== Plakophilin-3 (PKP3), Bos taurus ==

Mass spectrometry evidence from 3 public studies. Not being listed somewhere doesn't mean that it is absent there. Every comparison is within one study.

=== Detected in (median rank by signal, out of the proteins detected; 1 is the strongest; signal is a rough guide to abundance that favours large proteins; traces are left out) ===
• rumen epithelium [rank 120 of 3000 (1 study)]
• blastocyst [rank 1100 of 2000 (1 study)]
• anterior pituitary [rank 2400 of 3800 (1 study)]